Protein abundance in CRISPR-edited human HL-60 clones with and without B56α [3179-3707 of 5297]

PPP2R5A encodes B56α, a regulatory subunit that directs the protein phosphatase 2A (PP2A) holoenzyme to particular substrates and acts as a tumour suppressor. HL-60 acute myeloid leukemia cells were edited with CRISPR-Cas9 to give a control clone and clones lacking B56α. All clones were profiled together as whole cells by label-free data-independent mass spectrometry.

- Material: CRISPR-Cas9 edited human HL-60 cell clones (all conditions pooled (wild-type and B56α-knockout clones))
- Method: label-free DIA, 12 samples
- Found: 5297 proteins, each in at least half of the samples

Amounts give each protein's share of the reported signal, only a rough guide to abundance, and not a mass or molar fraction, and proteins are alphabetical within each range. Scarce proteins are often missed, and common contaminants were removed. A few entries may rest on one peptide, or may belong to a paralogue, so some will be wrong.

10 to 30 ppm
- ABR
- ACOT13
- ADAT2
- AKAP8L
- AKR1C2/AKR1C1
- ALKBH5
- AMD1
- ANAPC5
- ANKRD52
- ANKS1A
- AP1S2
- AP4B1
- ARAP1
- ARL6IP6
- ASPSCR1
- ATP11A
- ATXN7L3B
- AVEN
- BAG1
- BLOC1S3
- BRAP
- BRD3
- C15orf40
- CASC3
- CASP2
- CASP6
- CD4
- CDKN2C
- CETN2
- CGAS
- CHAF1A
- CHCHD4
- CHTF18
- CHTOP
- CLIP1
- CLN5
- COMMD6
- COPG2
- CRELD2
- CSGALNACT2
- CTNNBL1
- CTPS2
- CTSS
- DACH1
- DCTN3
- DDX31
- DIAPH3
- DLGAP5
- DNAAF10
- DNAJA4
- DOCK7
- DYM
- DYNC1LI2
- EHBP1L1
- EI24
- ENPP4
- EVI2B
- FADD
- FAM118B
- FARS2
- FKBP15
- FKBP8
- FLI1
- FNBP1
- FUNDC2
- GALT
- GOLGA5
- GRAMD4
- GRPEL2
- GTF3C2
- GTPBP4
- HDAC2
- HDHD2
- HERC1
- HINT3
- HMGN4
- HPS6
- IGLL1
- IL16
- INPP5B
- INTS12
- INTS6
- IPO13
- ITPR2
- JAGN1
- KIDINS220
- KIF20B
- KMT2C
- KNL1
- LDLR
- LIN7A
- LSM5
- LTN1
- LYRM4
- MAD2L2
- MAPK3
- MARCHF5
- MED16
- MED23
- MINDY3
- MIS12
- MLH1
- MMS22L
- MOCS3
- MON2
- MRM3
- MROH2B
- MRPL33
- MRPL51
- MRPS24
- MRPS33
- MTA3
- MTMR6
- MYD88
- NDUFB6
- NEK7
- NFRKB
- NFYA
- NIF3L1
- NKAP
- NOLC1
- NPC1
- NSRP1
- NUDT16L1
- NUP155
- OSBPL11
- OSBPL1A
- OTOGL
- OVCA2
- PACC1
- PARG
- PARL
- PARP4
- PDCD6
- PDK3
- PEDS1
- PEPD
- PGR
- PINX1
- PITHD1
- PLCH1
- PLEC
- PLP2
- PPCS
- PPP1CA
- PRMT3
- PRR3
- PSMC5
- PSMG2
- PTPN2
- PTTG1IP
- PYM1
- RABGAP1
- RABL2A/RABL2B
- RAVER2
- RBM26
- RBM34
- RDH13
- RPN2
- RRBP1
- RWDD1
- SACS
- SAMD9
- SDHAF3
- SDHD
- SEC31A
- SELL
- SESN2
- SHANK2
- SIRT1
- SIRT7
- SLC30A7
- SLC39A14
- SMARCD1
- SMARCE1
- SMC5
- SMC6
- SMIM20
- SNTB1
- SNUPN
- SNX12
- SPECC1L
- SRCAP
- ST14
- STAU1
- STX3
- STX8
- SYVN1
- TADA1
- TAF10
- TAF9
- TIGAR
- TMED3
- TMED5
- TMEM223
- TMEM50A
- TNFAIP2
- TRAPPC12
- TRMT112
- TTC13
- TUBGCP6
- UBA1
- UBA3
- UBA6
- UBE2Q1
- UBE3C
- UNC119B
- UNC13D
- WAC
- WRN
- YIF1B
- ZBTB11
- ZCCHC9
- ZFP91
- ZNF592
- ZNF654
- ZNF740
- ZNF787

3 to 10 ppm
- AACS
- ABHD11
- ABHD17B
- ACSF2
- ACTR6
- ACYP2
- ADCY10
- AGAP2
- AGTPBP1
- AKAP3
- ALCAM
- ANKRD10
- APLP2
- APRT
- ARFIP2
- ARHGEF1
- ARSB
- ASB6
- ASH2L
- ASMTL
- ASRGL1
- ATAD3B
- ATE1
- ATG5
- BCR
- BET1
- BIN2
- BMP2K
- BNIP2
- BORCS7
- C11orf54
- C14orf119
- C17orf75
- CAPZA2
- CARNMT1
- CDC34
- CDH9
- CDK2
- CDK5RAP3
- CELF1
- CENPQ
- CENPX
- CHD8
- CHMP3
- CHURC1
- CLK2
- CLK3
- CLN6
- CMAS
- COPA
- COPRS
- COX19
- COX6A1
- CRLF3
- CTIF
- CTU2
- CXCR4
- CYFIP1
- DCTN6
- DDX19A
- DDX47
- DHX57
- DNAJC10
- DNAJC12
- DNAJC17
- DPH1
- DPY19L2P1
- DUS2
- EDEM3
- EIF2AK2
- ELOVL5
- EMC8
- EPN1
- FADS1
- FAM120A
- FAM20B
- FANCD2
- FAR2
- FBXO3
- FECH
- FLYWCH2
- FNTA
- FRA10AC1
- FTSJ1
- FUT4
- GABARAP
- GATA2
- GEMIN8
- GFER
- GGACT
- GK/GK3
- GLB1
- GMPS
- GNA13
- GOLPH3L
- GRIP2
- GRSF1
- GTF2A2
- GTPBP10
- HDAC6
- HEATR6
- HLA-A
- HM13
- HNRNPDL
- HOXD13
- HSDL2
- IDH3G
- IFI30
- IKBKG
- IL17RA
- IMPACT
- INO80C
- INPPL1
- ITGB1
- ITGB3
- KCMF1
- KCNAB1
- KCNAB2
- KDM3A
- KIF18B
- KIF21B
- KMT2D
- KYAT1
- L3MBTL2
- LAPTM5
- LPCAT3
- LRRC20
- LRRC8A
- LZTFL1
- MAD2L1BP
- MAP4
- MARCKS
- MARK2
- MAU2
- MAX
- MBD4
- MBNL1
- MCEE
- MCM3AP
- MDP1
- MECP2
- MED11
- MED21
- MGAT1
- MGST1
- MMADHC
- MOCS2
- MON1B
- MOSPD2
- MPHOSPH8
- MRPL20
- MSL1
- MT-ND6
- MTMR14
- NAA10
- NAF1
- NCAPH2
- NCKAP1L
- NDRG1
- NDUFA1
- NDUFA10
- NEK2
- NFS1
- NGLY1
- NME2P1
- NOP16
- NUP50
- OBI1
- OGFOD3
- ORMDL2/ORMDL1
- PABPC3
- PARVB
- PEA15
- PEX11B
- PIGK
- PIK3R2
- PITRM1
- PKM
- PLCB2
- PLEKHA2
- PLIN3
- PNMA6A
- POGLUT3
- POLR1C
- POLR1G
- PRAF2
- PRKAB1
- PRKD2
- PRPF40A
- PRPF6
- PRPSAP1
- PRRC1
- PRRC2A
- PSD4
- PSMG4
- PTBP3
- PTTG1/PTTG2
- PYCR1
- QSOX1
- RAB39A
- RAB3D
- RAB5B
- RAD51
- RAF1
- RALB
- RANBP10
- RBBP9
- RBPJ
- RCE1
- RFK
- RIC8B
- RING1
- RIPK1
- RMND1
- RNF2
- RNF25
- RPL36A
- RSBN1L
- RUNX3
- RXRB
- SAFB
- SATB2
- SCAMP1
- SCAMP4
- SDCBP
- SEPHS2
- SEPTIN8
- SERINC1
- SETD2
- SFT2D2
- SH3GL1
- SKA2
- SLBP
- SLC25A20
- SLC39A7
- SLC39A8
- SLC7A6
- SMARCC2
- SMG8
- SMIM12
- SNAP23
- SNRNP48
- SNX9
- SP3
- SPNS1
- SPR
- SPTY2D1
- SRGAP2/SRGAP2C/SRGAP2B
- SRPRA
- SRSF2
- SS18L2
- STAT3
- STK24
- STRN
- STX10
- STX6
- SUGT1
- SUPT7L
- TAF6L
- TAF8
- TBC1D24
- TBPL1
- TIAL1
- TIMM17B
- TKFC
- TLK1
- TMC5
- TMED8
- TMEM126A
- TMEM126B
- TMEM192
- TMEM209
- TMEM41A
- TMEM68
- TNFAIP8L2
- TNKS1BP1
- TOE1
- TOMM20
- TRAPPC2/TRAPPC2B
- TRERF1
- TRIM41
- TRMT13
- TTC19
- TTI2
- TXNL4A
- UGP2
- UHRF2
- ULK3
- UQCC3
- USP1
- USP25
- UTP14A
- VBP1
- VDAC3
- VIPAS39
- VPS29
- WASHC3
- WBP4
- WDR73
- YAF2
- YIF1A
- YIPF5
- ZBTB8OS
- ZFAND6
- ZNF143
- ZNF22
- ZNF574
- ZNF687
- ZWILCH
- ZWINT
- ZZEF1